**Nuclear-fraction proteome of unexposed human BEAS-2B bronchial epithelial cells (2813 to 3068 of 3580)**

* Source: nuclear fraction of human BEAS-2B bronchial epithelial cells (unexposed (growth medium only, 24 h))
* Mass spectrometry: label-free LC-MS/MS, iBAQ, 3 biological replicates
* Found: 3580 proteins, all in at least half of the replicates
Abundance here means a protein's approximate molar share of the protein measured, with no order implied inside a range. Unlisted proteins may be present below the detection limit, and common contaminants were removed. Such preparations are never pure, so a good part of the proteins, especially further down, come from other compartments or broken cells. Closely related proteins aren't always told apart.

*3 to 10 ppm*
gene	protein name
AAMP	Angio-associated migratory cell protein
ABLIM1	Actin-binding LIM protein 1
ADAM9	Disintegrin and metalloproteinase domain-containing protein 9
AEBP2	Zinc finger protein AEBP2
AGAP3	Arf-GAP with GTPase, ANK repeat and PH domain-containing protein 3
AKAP12	A-kinase anchor protein 12
AKAP17A	A-kinase anchor protein 17A
AKAP8L	A-kinase anchor protein 8-like
AKTIP	AKT-interacting protein
ALDH9A1	4-trimethylaminobutyraldehyde dehydrogenase
ANKLE2	Ankyrin repeat and LEM domain-containing protein 2
ANTXR1	Anthrax toxin receptor 1
ARHGAP10	Rho GTPase-activating protein 10
ARHGAP12	Rho GTPase-activating protein 12
ARVCF	Splicing regulator ARVCF
ASCC3	Activating signal cointegrator 1 complex subunit 3
ASS1	Argininosuccinate synthase
ATAD1	Outer mitochondrial transmembrane helix translocase
ATAD5	ATPase family AAA domain-containing protein 5
ATP6V0A1	V-type proton ATPase 116 kDa subunit a 1
ATXN7L3	Ataxin-7-like protein 3
AUP1	Lipid droplet-regulating VLDL assembly factor AUP1
BAIAP2L1	BAR/IMD domain-containing adapter protein 2-like 1
BEND3	BEN domain-containing protein 3
BRCA1	Breast cancer type 1 susceptibility protein
BRIP1	Fanconi anemia group J protein
BUD13	BUD13 homolog
CASKIN2	Caskin-2
CBR1	Carbonyl reductase [NADPH] 1
CBX4	E3 SUMO-protein ligase CBX4
CCDC25	Coiled-coil domain-containing protein 25
CDH2	Cadherin-2
CDK13	Cyclin-dependent kinase 13
CDK4	Cyclin-dependent kinase 4
CDK5RAP1	Mitochondrial tRNA methylthiotransferase CDK5RAP1
CENPV	Centromere protein V
CGGBP1	CGG triplet repeat-binding protein 1
CLASP2	CLIP-associating protein 2
CLMN	Calmin
CNOT10	CCR4-NOT transcription complex subunit 10
CNOT8	CCR4-NOT transcription complex subunit 8
COL12A1	Collagen alpha-1(XII) chain
CPNE2	Copine-2
CTTNBP2NL	CTTNBP2 N-terminal-like protein
CWC22	Pre-mRNA-splicing factor CWC22 homolog
CWF19L2	CWF19-like protein 2
DAAM2	Disheveled-associated activator of morphogenesis 2
DCLK1	Serine/threonine-protein kinase DCLK1
DCP1A	mRNA-decapping enzyme 1A
DDX3Y	ATP-dependent RNA helicase DDX3Y
DOCK1	Dedicator of cytokinesis protein 1
DOCK5	Dedicator of cytokinesis protein 5
DPP3	Dipeptidyl peptidase 3
DSCC1	Sister chromatid cohesion protein DCC1
DTL	Denticleless protein homolog
DUT	Deoxyuridine 5'-triphosphate nucleotidohydrolase, mitochondrial
E2F1	Transcription factor E2F1
E2F3	Transcription factor E2F3
EDC3	Enhancer of mRNA-decapping protein 3
EIF2D	Eukaryotic translation initiation factor 2D
EIPR1	EARP and GARP complex-interacting protein 1
EPB41L5	Band 4.1-like protein 5
EPC2	Enhancer of polycomb homolog 2
EPN2	Epsin-2
ERO1A	ERO1-like protein alpha
ESCO2	N-acetyltransferase ESCO2
ETV6	Transcription factor ETV6
EXO1	Exonuclease 1
EXOC6B	Exocyst complex component 6B
EXOC8	Exocyst complex component 8
EYA4	Protein phosphatase EYA4
FAM76B	Protein FAM76B
FARP1	FERM, ARHGEF and pleckstrin domain-containing protein 1
FNDC1	Fibronectin type III domain-containing protein 1
FNDC3B	Fibronectin type III domain-containing protein 3B
FNTA	Protein farnesyltransferase/geranylgeranyltransferase type-1 subunit alpha
FOXP4	Forkhead box protein P4
FOXRED2	FAD-dependent oxidoreductase domain-containing protein 2
FTO	Alpha-ketoglutarate-dependent dioxygenase FTO
GALE	UDP-glucose 4-epimerase
GATD1	Glutamine amidotransferase-like class 1 domain-containing protein 1
GOLGA2	Golgin subfamily A member 2
GPATCH1	G patch domain-containing protein 1
GSS	Glutathione synthetase
GTF2E2	Transcription initiation factor IIE subunit beta
GYG1	Glycogenin-1
GYS1	Glycogen [starch] synthase, muscle
HAUS4	HAUS augmin-like complex subunit 4
HAUS8	HAUS augmin-like complex subunit 8
HEXB	Beta-hexosaminidase subunit beta
HPCAL1/HPCA	Hippocalcin-like protein 1
HPSE	Heparanase
HSD17B7	3-keto-steroid reductase/17-beta-hydroxysteroid dehydrogenase 7
IFT56	Intraflagellar transport protein 56
IFT74	Intraflagellar transport protein 74 homolog
IPO4	Importin-4
IQGAP3	Ras GTPase-activating-like protein IQGAP3
IRS2	Insulin receptor substrate 2
ITGB1BP1	Integrin beta-1-binding protein 1
KANSL3	KAT8 regulatory NSL complex subunit 3
KDELR1/KDELR2	ER lumen protein-retaining receptor 1
KDM4B	Lysine-specific demethylase 4B
KIAA1671	Uncharacterized protein KIAA1671
KLC2	Kinesin light chain 2
KLF16	Krueppel-like factor 16
KMT2B	Histone-lysine N-methyltransferase 2B
KNL1	Outer kinetochore KNL1 complex subunit KNL1
L3MBTL2	Lethal(3)malignant brain tumor-like protein 2
LANCL2	LanC-like protein 2
LAP3	Cytosol aminopeptidase
LENG8	Leukocyte receptor cluster member 8
LIPA	Lysosomal acid lipase/cholesteryl ester hydrolase
LMF2	Lipase maturation factor 2
LPCAT1	Lysophosphatidylcholine acyltransferase 1
LRRFIP2	Leucine-rich repeat flightless-interacting protein 2
MAGED2	Melanoma-associated antigen D2
MAIP1	m-AAA protease-interacting protein 1, mitochondrial
MAP2K2	Dual specificity mitogen-activated protein kinase kinase 2
MAP2K4	Dual specificity mitogen-activated protein kinase kinase 4
MAPK13	Mitogen-activated protein kinase 13
MARK2	Serine/threonine-protein kinase MARK2
MED31	Mediator of RNA polymerase II transcription subunit 31
METTL16	RNA N(6)-adenosine-methyltransferase METTL16
MFGE8	Lactadherin
MGA	MAX gene-associated protein
MICALL1	MICAL-like protein 1
MIER1	Mesoderm induction early response protein 1
MPHOSPH8	M-phase phosphoprotein 8
MRPS2	Small ribosomal subunit protein uS2m
MRPS5	Small ribosomal subunit protein uS5m
MRPS9	Small ribosomal subunit protein uS9m
MTHFD2	Bifunctional methylenetetrahydrofolate dehydrogenase/cyclohydrolase, mitochondrial
MTSS2	Protein MTSS 2
MYBL2	Myb-related protein B
NAA35	N-alpha-acetyltransferase 35, NatC auxiliary subunit
NAMPT	Nicotinamide phosphoribosyltransferase
NDUFS8	NADH dehydrogenase [ubiquinone] iron-sulfur protein 8, mitochondrial
NEMF	Ribosome quality control complex subunit NEMF
NF1	Neurofibromin
NHSL3	NHS-like protein 3
NOTCH2	Neurogenic locus notch homolog protein 2
NR1H3/NR1H2	Oxysterols receptor LXR-alpha
NRDC	Nardilysin
NSD1	Histone-lysine N-methyltransferase, H3 lysine-36 specific
NSMCE3	Non-structural maintenance of chromosomes element 3 homolog
NSRP1	Nuclear speckle splicing regulatory protein 1
NT5E	5'-nucleotidase
NUMBL	Numb-like protein
ODR4	Protein odr-4 homolog
OGFOD1	Prolyl 3-hydroxylase OGFOD1
OSBPL8	Oxysterol-binding protein-related protein 8
OTUD4	OTU domain-containing protein 4
PARP2	Poly [ADP-ribose] polymerase 2
PARP4	Protein mono-ADP-ribosyltransferase PARP4
PAXIP1	PAX-interacting protein 1
PBK	Lymphokine-activated killer T-cell-originated protein kinase
PBXIP1	Pre-B-cell leukemia transcription factor-interacting protein 1
PCYOX1L	Prenylcysteine oxidase 1-like
PDK3	[Pyruvate dehydrogenase (acetyl-transferring)] kinase isozyme 3, mitochondrial
PEX3	Peroxisomal biogenesis factor 3
PHC3	Polyhomeotic-like protein 3
PHF14	PHD finger protein 14
PHF8	Histone lysine demethylase PHF8
PI4K2A	Phosphatidylinositol 4-kinase type 2-alpha
PKMYT1	Membrane-associated tyrosine- and threonine-specific cdc2-inhibitory kinase
PLEKHG4B	Pleckstrin homology domain-containing family G member 4B
PNISR	Arginine/serine-rich protein PNISR
POLA2	DNA polymerase alpha subunit B
POLR3F	DNA-directed RNA polymerase III subunit RPC6
POTEE/POTEF/POTEI	POTE ankyrin domain family member E
PPAN	Suppressor of SWI4 1 homolog
PPIG	Peptidyl-prolyl cis-trans isomerase G
PPP1R13L	RelA-associated inhibitor
PPP6R3	Serine/threonine-protein phosphatase 6 regulatory subunit 3
PRDM10	PR domain zinc finger protein 10
PREB	Guanine nucleotide-exchange factor SEC12
PRKACB	cAMP-dependent protein kinase catalytic subunit beta
PSMD5	26S proteasome non-ATPase regulatory subunit 5
PTDSS1	Phosphatidylserine synthase 1
PTDSS2	Phosphatidylserine synthase 2
PWWP2A	PWWP domain-containing protein 2A
PXMP2	Peroxisomal membrane protein 2
RAB1A	Ras-related protein Rab-1A
RAB23	Ras-related protein Rab-23
RAB34	Ras-related protein Rab-34
RAD51C	DNA repair protein RAD51 homolog 3
RANBP3	Ran-binding protein 3
RBBP8	DNA endonuclease RBBP8
RETSAT	All-trans-retinol 13,14-reductase
REXO4	RNA exonuclease 4
RFX3/RFX2	Transcription factor RFX3
RNF168	E3 ubiquitin-protein ligase RNF168
RNF214	RING finger protein 214
RREB1	Ras-responsive element-binding protein 1
RSBN1L	Lysine-specific demethylase RSBN1L
SACM1L	Phosphatidylinositol-3-phosphatase SAC1
SCRN1	Secernin-1
SEC24B	Protein transport protein Sec24B
SF3A2	Splicing factor 3A subunit 2
SGO2	Shugoshin 2
SH3KBP1	SH3 domain-containing kinase-binding protein 1
SHC1	SHC-transforming protein 1
SLC26A2	Sulfate transporter
SLC35E1	Solute carrier family 35 member E1
SMAD2	Mothers against decapentaplegic homolog 2
SMPD4	Sphingomyelin phosphodiesterase 4
SNX27	Sorting nexin-27
SORT1	Sortilin
SRPK2	SRSF protein kinase 2
STK25	Serine/threonine-protein kinase 25
STK4	Serine/threonine-protein kinase 4
STRN	Striatin
STUB1	E3 ubiquitin-protein ligase CHIP
STX4	Syntaxin-4
SUN1	SUN domain-containing protein 1
SYNE1	Nesprin-1
SYNE2	Nesprin-2
TAF2	Transcription initiation factor TFIID subunit 2
TAF3	Transcription initiation factor TFIID subunit 3
TBCE	Tubulin-specific chaperone E
TFB2M	Dimethyladenosine transferase 2, mitochondrial
TGFBR2	TGF-beta receptor type-2
THBS1	Thrombospondin-1
TIPRL	TIP41-like protein
TM9SF4	Transmembrane 9 superfamily member 4
TMEM201	Transmembrane protein 201
TMX3	Protein disulfide-isomerase TMX3
TNS4	Tensin-4
TP63	Tumor protein 63
TPRKB	EKC/KEOPS complex subunit TPRKB
TRIM26	Tripartite motif-containing protein 26
TRIM56	E3 ubiquitin-protein ligase TRIM56
TRMT2A	tRNA (uracil-5-)-methyltransferase homolog A
TUBGCP4	Gamma-tubulin complex component 4
UFL1	E3 UFM1-protein ligase 1
UFSP2	Ufm1-specific protease 2
URB2	Unhealthy ribosome biogenesis protein 2 homolog
USO1	General vesicular transport factor p115
USP22/USP27X	Ubiquitin carboxyl-terminal hydrolase 22
USP36	Ubiquitin carboxyl-terminal hydrolase 36
USP9X	Ubiquitin carboxyl-terminal hydrolase 9X
VPS53	Vacuolar protein sorting-associated protein 53 homolog
VRK2	Serine/threonine-protein kinase VRK2
WAC	WW domain-containing adapter protein with coiled-coil
WASHC2A	WASH complex subunit 2A
WDR46	WD repeat-containing protein 46
WDR89	WD repeat-containing protein 89
WWP2	NEDD4-like E3 ubiquitin-protein ligase WWP2
YTHDC1	YTH domain-containing protein 1
ZBTB1	Zinc finger and BTB domain-containing protein 1
ZMYND11	Zinc finger MYND domain-containing protein 11
ZNF131	Zinc finger protein 131
ZNF318	Zinc finger protein 318
ZNF608	Zinc finger protein 608
ZNF644	Zinc finger protein 644
ZNF8	Zinc finger protein 8